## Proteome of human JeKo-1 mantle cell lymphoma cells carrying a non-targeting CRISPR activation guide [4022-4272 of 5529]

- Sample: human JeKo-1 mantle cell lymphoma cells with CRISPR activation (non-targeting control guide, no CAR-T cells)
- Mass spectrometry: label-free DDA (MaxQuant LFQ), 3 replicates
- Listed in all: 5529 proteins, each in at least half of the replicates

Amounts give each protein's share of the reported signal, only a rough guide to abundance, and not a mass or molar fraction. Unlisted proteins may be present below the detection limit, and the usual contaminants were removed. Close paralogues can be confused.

- NFRKB, Nuclear factor related to kappa-B-binding protein [Q6P4R8] — 8.3 ppm
- XPO6, Exportin-6 [Q96QU8] — 8.3 ppm
- COIL, Coilin [P38432] — 8.3 ppm
- TOP3B, DNA topoisomerase 3-beta-1 [O95985] — 8.3 ppm
- PRKACB, cAMP-dependent protein kinase catalytic subunit beta [P22694] — 8.3 ppm
- GGH, Gamma-glutamyl hydrolase [Q92820] — 8.3 ppm
- MCEE, Methylmalonyl-CoA epimerase, mitochondrial [Q96PE7] — 8.3 ppm
- POLG2, DNA polymerase subunit gamma-2 [Q9UHN1] — 8.3 ppm
- ALKBH5, RNA demethylase ALKBH5 [Q6P6C2] — 8.3 ppm
- CHMP3, Charged multivesicular body protein 3 [Q9Y3E7] — 8.2 ppm
- NCDN, Neurochondrin [Q9UBB6] — 8.2 ppm
- PCCB, Propionyl-CoA carboxylase beta chain, mitochondrial [P05166] — 8.2 ppm
- DPCD, Protein DPCD [Q9BVM2] — 8.2 ppm
- PHF10, PHD finger protein 10 [Q8WUB8] — 8.2 ppm
- NFATC2IP, NFATC2-interacting protein [Q8NCF5] — 8.2 ppm
- KDM2B, Lysine-specific demethylase 2B [Q8NHM5] — 8.2 ppm
- CD99, CD99 antigen [P14209] — 8.2 ppm
- ECE1, Endothelin-converting enzyme 1 [P42892] — 8.2 ppm
- SMG9, Nonsense-mediated mRNA decay factor SMG9 [Q9H0W8] — 8.2 ppm
- ZNHIT2, Zinc finger HIT domain-containing protein 2 [Q9UHR6] — 8.2 ppm
- FBXL12, F-box/LRR-repeat protein 12 [Q9NXK8] — 8.2 ppm
- TLR7, Toll-like receptor 7 [Q9NYK1] — 8.1 ppm
- TANGO6, Transport and Golgi organization protein 6 homolog [Q9C0B7] — 8.1 ppm
- POLB, DNA polymerase beta [P06746] — 8.1 ppm
- UBR2, E3 ubiquitin-protein ligase UBR2 [Q8IWV8] — 8.1 ppm
- APOOL, MICOS complex subunit MIC27 [Q6UXV4] — 8.1 ppm
- CMC2, COX assembly mitochondrial protein 2 homolog [Q9NRP2] — 8.1 ppm
- TSR2, Pre-rRNA-processing protein TSR2 homolog [Q969E8] — 8.1 ppm
- COX7A2L, Cytochrome c oxidase subunit 7A2-like, mitochondrial [O14548] — 8.1 ppm
- ALG13, UDP-N-acetylglucosamine transferase subunit ALG13 [Q9NP73] — 8.1 ppm
- DCP2, m7GpppN-mRNA hydrolase [Q8IU60] — 8.1 ppm
- GTF2H4, General transcription factor IIH subunit 4 [Q92759] — 8.1 ppm
- TRAPPC2L, Trafficking protein particle complex subunit 2-like protein [Q9UL33] — 8 ppm
- RPAIN, RPA-interacting protein [Q86UA6] — 8 ppm
- PDLIM5, PDZ and LIM domain protein 5 [Q96HC4] — 8 ppm
- JAK1, Tyrosine-protein kinase JAK1 [P23458] — 8 ppm
- DCTN5, Dynactin subunit 5 [Q9BTE1] — 8 ppm
- TRIM27, Zinc finger protein RFP [P14373] — 8 ppm
- PARP2, Poly [ADP-ribose] polymerase 2 [Q9UGN5] — 8 ppm
- STEEP1, STING ER exit protein [Q9H5V9] — 8 ppm
- IKBKB, Inhibitor of nuclear factor kappa-B kinase subunit beta [O14920] — 8 ppm
- TYK2, Non-receptor tyrosine-protein kinase TYK2 [P29597] — 8 ppm
- USP38, Ubiquitin carboxyl-terminal hydrolase 38 [Q8NB14] — 8 ppm
- CHMP7, Charged multivesicular body protein 7 [Q8WUX9] — 8 ppm
- GLE1, mRNA export factor GLE1 [Q53GS7] — 8 ppm
- FCHO1, F-BAR domain only protein 1 [O14526] — 8 ppm
- CALCOCO2, Calcium-binding and coiled-coil domain-containing protein 2 [Q13137] — 8 ppm
- RAB24, Ras-related protein Rab-24 [Q969Q5] — 7.9 ppm
- IRF5, Interferon regulatory factor 5 [Q13568] — 7.9 ppm
- EMC2, ER membrane protein complex subunit 2 [Q15006] — 7.9 ppm
- COX19, Cytochrome c oxidase assembly protein COX19 [Q49B96] — 7.9 ppm
- RBM4B, RNA-binding protein 4B [Q9BQ04] — 7.9 ppm
- ANKZF1, tRNA endonuclease ANKZF1 [Q9H8Y5] — 7.9 ppm
- RASAL3, RAS protein activator like-3 [Q86YV0] — 7.9 ppm
- TLE1, Transducin-like enhancer protein 1 [Q04724] — 7.9 ppm
- SMG7, Nonsense-mediated mRNA decay factor SMG7 [Q92540] — 7.9 ppm
- PEX16, Peroxisomal membrane protein PEX16 [Q9Y5Y5] — 7.9 ppm
- COG6, Conserved oligomeric Golgi complex subunit 6 [Q9Y2V7] — 7.9 ppm
- AP4B1, AP-4 complex subunit beta-1 [Q9Y6B7] — 7.9 ppm
- ATP6V0A2, V-type proton ATPase 116 kDa subunit a 2 [Q9Y487] — 7.8 ppm
- DNTTIP1, Deoxynucleotidyltransferase terminal-interacting protein 1 [Q9H147] — 7.8 ppm
- TMEM263, Transmembrane protein 263 [Q8WUH6] — 7.8 ppm
- CHAC2, Glutathione-specific gamma-glutamylcyclotransferase 2 [Q8WUX2] — 7.8 ppm
- SP1, Transcription factor Sp1 [P08047] — 7.8 ppm
- SPTBN2, Spectrin beta chain, non-erythrocytic 2 [O15020] — 7.8 ppm, found in 2 of 3
- POP4, Ribonuclease P protein subunit p29 [O95707] — 7.8 ppm
- COA6, Cytochrome c oxidase assembly factor 6 homolog [Q5JTJ3] — 7.8 ppm
- GATC, Glutamyl-tRNA(Gln) amidotransferase subunit C, mitochondrial [O43716] — 7.8 ppm
- SIRT2, NAD-dependent protein deacetylase sirtuin-2 [Q8IXJ6] — 7.8 ppm
- MAPKAPK3, MAP kinase-activated protein kinase 3 [Q16644] — 7.8 ppm
- STAP1, Signal-transducing adaptor protein 1 [Q9ULZ2] — 7.8 ppm
- VTI1B, Vesicle transport through interaction with t-SNAREs homolog 1B [Q9UEU0] — 7.7 ppm
- CLCN3, H(+)/Cl(-) exchange transporter 3 [P51790] — 7.7 ppm
- TBC1D9B, TBC1 domain family member 9B [Q66K14] — 7.7 ppm
- MIS18BP1, Mis18-binding protein 1 [Q6P0N0] — 7.7 ppm
- MMGT1, ER membrane protein complex subunit 5 [Q8N4V1] — 7.7 ppm
- RAB4B, Ras-related protein Rab-4B [P61018] — 7.7 ppm
- COPS7A, COP9 signalosome complex subunit 7a [Q9UBW8] — 7.7 ppm
- GYS1, Glycogen [starch] synthase, muscle [P13807] — 7.7 ppm
- POLR3F, DNA-directed RNA polymerase III subunit RPC6 [Q9H1D9] — 7.7 ppm
- PUS7L, Pseudouridylate synthase PUS7L [Q9H0K6] — 7.7 ppm
- DUSP11, RNA/RNP complex-1-interacting phosphatase [O75319] — 7.7 ppm
- EMC8, ER membrane protein complex subunit 8 [O43402] — 7.7 ppm
- CCDC82, Coiled-coil domain-containing protein 82 [Q8N4S0] — 7.7 ppm
- TCL1B, T-cell leukemia/lymphoma protein 1B [O95988] — 7.7 ppm
- ERCC1, DNA excision repair protein ERCC-1 [P07992] — 7.7 ppm
- RUNX1, Runt-related transcription factor 1 [Q01196] — 7.7 ppm
- URM1, Ubiquitin-related modifier 1 [Q9BTM9] — 7.6 ppm
- SLC35A4, SLC35A4 upstream open reading frame protein [L0R6Q1] — 7.6 ppm
- ZNF318, Zinc finger protein 318 [Q5VUA4] — 7.6 ppm
- NT5C3B, 7-methylguanosine phosphate-specific 5'-nucleotidase [Q969T7] — 7.6 ppm
- APOO, MICOS complex subunit MIC26 [Q9BUR5] — 7.6 ppm
- RHOT1, Mitochondrial Rho GTPase 1 [Q8IXI2] — 7.6 ppm
- TOR1A, Torsin-1A [O14656] — 7.5 ppm
- SYF2, Pre-mRNA-splicing factor SYF2 [O95926] — 7.5 ppm
- GHITM, Growth hormone-inducible transmembrane protein [Q9H3K2] — 7.5 ppm
- DNAJC1, DnaJ homolog subfamily C member 1 [Q96KC8] — 7.5 ppm
- BRAF, Serine/threonine-protein kinase B-raf [P15056] — 7.5 ppm
- ZDHHC13, Palmitoyltransferase ZDHHC13 [Q8IUH4] — 7.5 ppm
- DYRK1A/DYRK1B, Dual specificity tyrosine-phosphorylation-regulated kinase 1A [Q13627] — 7.5 ppm
- DIAPH3, Protein diaphanous homolog 3 [Q9NSV4] — 7.5 ppm
- RNASET2, Ribonuclease T2 [O00584] — 7.5 ppm
- GABPB1, GA-binding protein subunit beta-1 [Q06547] — 7.5 ppm
- HSCB, Iron-sulfur cluster co-chaperone protein HscB [Q8IWL3] — 7.5 ppm
- PACSIN3, Protein kinase C and casein kinase substrate in neurons protein 3 [Q9UKS6] — 7.4 ppm
- HECTD3, E3 ubiquitin-protein ligase HECTD3 [Q5T447] — 7.4 ppm
- ABCB6, ATP-binding cassette sub-family B member 6 [Q9NP58] — 7.4 ppm
- ELMO2, Engulfment and cell motility protein 2 [Q96JJ3] — 7.4 ppm
- VPS50, Syndetin [Q96JG6] — 7.4 ppm
- PARVB, Beta-parvin [Q9HBI1] — 7.4 ppm
- PRKD2, Serine/threonine-protein kinase D2 [Q9BZL6] — 7.4 ppm
- DHX57, Putative ATP-dependent RNA helicase DHX57 [Q6P158] — 7.4 ppm
- EXOC6, Exocyst complex component 6 [Q8TAG9] — 7.4 ppm
- DHRS7, Dehydrogenase/reductase SDR family member 7 [Q9Y394] — 7.4 ppm
- R3HDM1, R3H domain-containing protein 1 [Q15032] — 7.4 ppm
- STARD7, StAR-related lipid transfer protein 7, mitochondrial [Q9NQZ5] — 7.4 ppm
- MLF2, Myeloid leukemia factor 2 [Q15773] — 7.4 ppm
- DFFB, DNA fragmentation factor subunit beta [O76075] — 7.4 ppm
- DMXL2, DmX-like protein 2 [Q8TDJ6] — 7.4 ppm
- HEXA, Beta-hexosaminidase subunit alpha [P06865] — 7.4 ppm
- HAUS3, HAUS augmin-like complex subunit 3 [Q68CZ6] — 7.4 ppm
- LACTB, Serine beta-lactamase-like protein LACTB, mitochondrial [P83111] — 7.3 ppm
- TAF9, Transcription initiation factor TFIID subunit 9 [Q16594] — 7.3 ppm
- NAA20, N-alpha-acetyltransferase 20 [P61599] — 7.3 ppm
- VPS26B, Vacuolar protein sorting-associated protein 26B [Q4G0F5] — 7.3 ppm
- GLIPR2, Golgi-associated plant pathogenesis-related protein 1 [Q9H4G4] — 7.3 ppm
- TOR3A, Torsin-3A [Q9H497] — 7.3 ppm
- CCND1, G1/S-specific cyclin-D1 [P24385] — 7.3 ppm
- ZFYVE19, Abscission/NoCut checkpoint regulator [Q96K21] — 7.3 ppm
- PPP1R18, Phostensin [Q6NYC8] — 7.3 ppm
- ARK2N, Protein ARK2N [Q96B23] — 7.3 ppm
- MTIF2, Translation initiation factor IF-2, mitochondrial [P46199] — 7.3 ppm
- TAB1, TGF-beta-activated kinase 1 and MAP3K7-binding protein 1 [Q15750] — 7.3 ppm
- MED8, Mediator of RNA polymerase II transcription subunit 8 [Q96G25] — 7.2 ppm
- ZNF592, Zinc finger protein 592 [Q92610] — 7.2 ppm
- MTMR2, Phosphatidylinositol-3,5-bisphosphate 3-phosphatase MTMR2 [Q13614] — 7.2 ppm
- NUP42, Nucleoporin NUP42 [O15504] — 7.2 ppm
- PRKAR1B, cAMP-dependent protein kinase type I-beta regulatory subunit [P31321] — 7.2 ppm
- CCDC61, Centrosomal protein CCDC61 [Q9Y6R9] — 7.2 ppm
- BLOC1S1, Biogenesis of lysosome-related organelles complex 1 subunit 1 [P78537] — 7.2 ppm
- NT5DC3, 5'-nucleotidase domain-containing protein 3 [Q86UY8] — 7.2 ppm
- CLK3, Dual specificity protein kinase CLK3 [P49761] — 7.2 ppm
- NEK6, Serine/threonine-protein kinase Nek6 [Q9HC98] — 7.2 ppm
- ITFG2, KICSTOR complex protein ITFG2 [Q969R8] — 7.2 ppm
- CEP57, Centrosomal protein of 57 kDa [Q86XR8] — 7.2 ppm
- AP1S1, AP-1 complex subunit sigma-1A [P61966] — 7.1 ppm
- CINP, Cyclin-dependent kinase 2-interacting protein [Q9BW66] — 7.1 ppm
- MECP2, Methyl-CpG-binding protein 2 [P51608] — 7.1 ppm
- SMG5, Nonsense-mediated mRNA decay factor SMG5 [Q9UPR3] — 7.1 ppm
- IMPDH1, Inosine-5'-monophosphate dehydrogenase 1 [P20839] — 7.1 ppm
- HMG20A, High mobility group protein 20A [Q9NP66] — 7.1 ppm
- NLRC5, Protein NLRC5 [Q86WI3] — 7.1 ppm, found in 2 of 3
- NFS1, Cysteine desulfurase [Q9Y697] — 7.1 ppm
- MRPL54, Large ribosomal subunit protein mL54 [Q6P161] — 7.1 ppm
- ISCU, Iron-sulfur cluster assembly enzyme ISCU [Q9H1K1] — 7.1 ppm
- RCN1, Reticulocalbin-1 [Q15293] — 7.1 ppm
- B3GAT3, Galactosylgalactosylxylosylprotein 3-beta-glucuronosyltransferase 3 [O94766] — 7.1 ppm
- MARCHF5, E3 ubiquitin-protein ligase MARCHF5 [Q9NX47] — 7.1 ppm
- STK32C, Serine/threonine-protein kinase 32C [Q86UX6] — 7.1 ppm
- RMDN1, Regulator of microtubule dynamics protein 1 [Q96DB5] — 7.1 ppm
- UBE2B, Ubiquitin-conjugating enzyme E2 B [P63146] — 7.1 ppm
- RABGAP1L, Rab GTPase-activating protein 1-like [Q5R372] — 7.1 ppm
- HAUS5, HAUS augmin-like complex subunit 5 [O94927] — 7.1 ppm
- CLASRP, CLK4-associating serine/arginine rich protein [Q8N2M8] — 7.1 ppm
- COQ8A, Atypical kinase COQ8A, mitochondrial [Q8NI60] — 7 ppm
- SETX, Probable helicase senataxin [Q7Z333] — 7 ppm
- RABGGTB, Geranylgeranyl transferase type-2 subunit beta [P53611] — 7 ppm
- CARD19, Caspase recruitment domain-containing protein 19 [Q96LW7] — 7 ppm
- TAF7, Transcription initiation factor TFIID subunit 7 [Q15545] — 7 ppm
- ARHGAP27, Rho GTPase-activating protein 27 [Q6ZUM4] — 7 ppm
- SLC25A17, Peroxisomal membrane protein PMP34 [O43808] — 7 ppm
- TENT4B, Terminal nucleotidyltransferase 4B [Q8NDF8] — 7 ppm
- BOLA3, BolA-like protein 3 [Q53S33] — 7 ppm
- GABARAP, Gamma-aminobutyric acid receptor-associated protein [O95166] — 7 ppm
- PHF23, PHD finger protein 23 [Q9BUL5] — 7 ppm
- RNF31, E3 ubiquitin-protein ligase RNF31 [Q96EP0] — 7 ppm
- GDAP1, Ganglioside-induced differentiation-associated protein 1 [Q8TB36] — 7 ppm
- RAB4A, Ras-related protein Rab-4A [P20338] — 7 ppm
- SPIN1, Spindlin-1 [Q9Y657] — 7 ppm
- ISCA2, Iron-sulfur cluster assembly 2 homolog, mitochondrial [Q86U28] — 6.9 ppm
- NRBF2, Nuclear receptor-binding factor 2 [Q96F24] — 6.9 ppm
- H6PD, GDH/6PGL endoplasmic bifunctional protein [O95479] — 6.9 ppm
- VPS53, Vacuolar protein sorting-associated protein 53 homolog [Q5VIR6] — 6.9 ppm
- KDM5C, Lysine-specific demethylase 5C [P41229] — 6.9 ppm
- POU2AF1, POU domain class 2-associating factor 1 [Q16633] — 6.9 ppm
- PDF, Peptide deformylase, mitochondrial [Q9HBH1] — 6.9 ppm
- HSPA13, Heat shock 70 kDa protein 13 [P48723] — 6.9 ppm
- AAGAB, Alpha- and gamma-adaptin-binding protein p34 [Q6PD74] — 6.9 ppm
- TASOR2, Protein TASOR 2 [Q5VWN6] — 6.9 ppm
- WASH3P/WASH2P/WASHC1/…, Putative WAS protein family homolog 3 [C4AMC7] — 6.9 ppm
- PGM2L1, Glucose 1,6-bisphosphate synthase [Q6PCE3] — 6.9 ppm
- DUS1L, tRNA-dihydrouridine(16/17) synthase [NAD(P)(+)]-like [Q6P1R4] — 6.8 ppm
- COMMD7, COMM domain-containing protein 7 [Q86VX2] — 6.8 ppm
- RANGRF, Ran guanine nucleotide release factor [Q9HD47] — 6.8 ppm
- BET1, BET1 homolog [O15155] — 6.8 ppm
- LEMD2, LEM domain-containing protein 2 [Q8NC56] — 6.8 ppm
- ZNF830, Zinc finger protein 830 [Q96NB3] — 6.8 ppm
- SRCAP, Helicase SRCAP [Q6ZRS2] — 6.8 ppm
- OVCA2, Esterase OVCA2 [Q8WZ82] — 6.8 ppm
- ZBTB11, Zinc finger and BTB domain-containing protein 11 [O95625] — 6.8 ppm
- OPLAH, 5-oxoprolinase [O14841] — 6.8 ppm
- DNAH1, Dynein axonemal heavy chain 1 [Q9P2D7] — 6.8 ppm
- LRP1, Prolow-density lipoprotein receptor-related protein 1 [Q07954] — 6.8 ppm
- SLC25A13, Electrogenic aspartate/glutamate antiporter SLC25A13, mitochondrial [Q9UJS0] — 6.8 ppm
- NFATC1, Nuclear factor of activated T-cells, cytoplasmic 1 [O95644] — 6.8 ppm
- STK39, STE20/SPS1-related proline-alanine-rich protein kinase [Q9UEW8] — 6.8 ppm
- VAMP3, Vesicle-associated membrane protein 3 [Q15836] — 6.8 ppm
- SESN2, Sestrin-2 [P58004] — 6.8 ppm
- CDK3, Cyclin-dependent kinase 3 [Q00526] — 6.8 ppm
- ATG2B, Autophagy-related protein 2 homolog B [Q96BY7] — 6.7 ppm
- SETD2, Histone-lysine N-methyltransferase SETD2 [Q9BYW2] — 6.7 ppm
- TP53I11, Tumor protein p53-inducible protein 11 [E9PIK4] — 6.7 ppm
- MGST3, Glutathione S-transferase 3, mitochondrial [O14880] — 6.7 ppm
- FBXO7, F-box only protein 7 [Q9Y3I1] — 6.7 ppm
- C2CD5, C2 domain-containing protein 5 [Q86YS7] — 6.6 ppm
- ATG5, Autophagy protein 5 [Q9H1Y0] — 6.6 ppm
- HDGFL3, Hepatoma-derived growth factor-related protein 3 [Q9Y3E1] — 6.6 ppm
- CISD3, CDGSH iron-sulfur domain-containing protein 3, mitochondrial [P0C7P0] — 6.6 ppm
- CASC3, Protein CASC3 [O15234] — 6.6 ppm
- CSNK1G3/CSNK1G2, Casein kinase I isoform gamma-3 [Q9Y6M4] — 6.6 ppm
- RNF7, RING-box protein 2 [Q9UBF6] — 6.6 ppm
- TCF20, Transcription factor 20 [Q9UGU0] — 6.6 ppm
- MRPL40, Large ribosomal subunit protein mL40 [Q9NQ50] — 6.6 ppm
- GIPC1, PDZ domain-containing protein GIPC1 [O14908] — 6.6 ppm
- CLCN7, H(+)/Cl(-) exchange transporter 7 [P51798] — 6.6 ppm
- KRAS, GTPase KRas [P01116] — 6.5 ppm
- TIMMDC1, Complex I assembly factor TIMMDC1, mitochondrial [Q9NPL8] — 6.5 ppm
- RABIF, Guanine nucleotide exchange factor MSS4 [P47224] — 6.5 ppm
- ABRACL, Costars family protein ABRACL [Q9P1F3] — 6.5 ppm
- MED24, Mediator of RNA polymerase II transcription subunit 24 [O75448] — 6.5 ppm
- ARFGAP3, ADP-ribosylation factor GTPase-activating protein 3 [Q9NP61] — 6.5 ppm
- WDR45B, WD repeat domain phosphoinositide-interacting protein 3 [Q5MNZ6] — 6.5 ppm
- CHLSN, Protein cholesin [Q9BRJ6] — 6.5 ppm
- DPH1, 2-(3-amino-3-carboxypropyl)histidine synthase subunit 1 [Q9BZG8] — 6.5 ppm
- PAN2, PAN2-PAN3 deadenylation complex catalytic subunit PAN2 [Q504Q3] — 6.5 ppm
- LIG4, DNA ligase 4 [P49917] — 6.5 ppm
- SUN1, SUN domain-containing protein 1 [O94901] — 6.5 ppm
- NCOA3, Nuclear receptor coactivator 3 [Q9Y6Q9] — 6.5 ppm
- HABP2, Factor VII-activating protease [Q14520] — 6.5 ppm
- TWF1, Twinfilin-1 [Q12792] — 6.5 ppm
- FLI1, Friend leukemia integration 1 transcription factor [Q01543] — 6.5 ppm
- ATG7, Ubiquitin-like modifier-activating enzyme ATG7 [O95352] — 6.5 ppm
- FAM118B, Protein FAM118B [Q9BPY3] — 6.5 ppm
- MED30, Mediator of RNA polymerase II transcription subunit 30 [Q96HR3] — 6.5 ppm
- MED6, Mediator of RNA polymerase II transcription subunit 6 [O75586] — 6.4 ppm
- METTL26, Methyltransferase-like 26 [Q96S19] — 6.4 ppm
- PHYHD1, Phytanoyl-CoA dioxygenase domain-containing protein 1 [Q5SRE7] — 6.4 ppm
- GRAP/GRAPL, GRB2-related adapter protein [Q13588] — 6.4 ppm
- NAA35, N-alpha-acetyltransferase 35, NatC auxiliary subunit [Q5VZE5] — 6.4 ppm
- TRIM38, E3 ubiquitin-protein ligase TRIM38 [O00635] — 6.4 ppm
- ATP8A1, Phospholipid-transporting ATPase IA [Q9Y2Q0] — 6.4 ppm